Title: LTB4R (Leukotriene B4 receptor 1), Homo sapiens [Q15722]

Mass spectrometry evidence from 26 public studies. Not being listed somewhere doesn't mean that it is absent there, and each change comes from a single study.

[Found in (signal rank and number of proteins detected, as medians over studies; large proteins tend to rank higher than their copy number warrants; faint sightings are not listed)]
- sputum: rank 580 of 2600 (1 study)
- blood neutrophils: rank 960 of 3500 (10 studies, middle half 630 to 1200)
- neutrophils: rank 1100 of 3100 (4 studies, 650 to 1200)
- iPSC-derived macrophages: rank 2700 of 7200 (2 studies, 1800 to 3700)
- low-density neutrophils: rank 1800 of 3200 (1 study)
- monocytes: rank 1900 of 3000 (3 studies, 1000 to 1900)
- microglia: rank 3600 of 7200 (1 study)

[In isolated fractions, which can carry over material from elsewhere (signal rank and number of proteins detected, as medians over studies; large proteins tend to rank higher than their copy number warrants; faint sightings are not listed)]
- monocytes, cell surface: rank 86 of 500 (1 study)

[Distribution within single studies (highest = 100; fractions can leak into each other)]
- Kupffer cells 100

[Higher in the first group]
- 7 days storage vs immediate processing, citrate tube [large extracellular vesicles isolated from blood plasma of healthy adults]: 48-fold (n=3)

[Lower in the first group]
- chronic granulomatous disease vs healthy [purified blood neutrophil granulocytes from humans]: 1.6-fold (n=5)
- M1 macrophages vs monocytes [monocyte-derived myeloid cells from healthy human blood donors vs monocytes from healthy human blood donors]: quantified only in Monocytes (n=3)

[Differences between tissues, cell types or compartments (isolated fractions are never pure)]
- monocytes vs CD8+ T cells [Homo sapiens]: quantified only in Monocytes (n=4)

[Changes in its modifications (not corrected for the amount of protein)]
- S337 phosphorylation (Q15722): SCF (8 min) vs untreated [human skin-derived mast cells cultured from skin]: 3.5-fold higher (n=3)
- S337 phosphorylation (Q15722): SCF (30 min) vs untreated [human skin-derived mast cells cultured from skin]: 2.8-fold higher (n=3)
- S337 phosphorylation (Q15722): SCF (8 min) vs untreated [human skin-derived mast cells cultured from foreskin tissue]: 3.5-fold higher (n=3)
- S337 phosphorylation (Q15722): SCF (30 min) vs untreated [human skin-derived mast cells cultured from foreskin tissue]: 2.8-fold higher (n=3)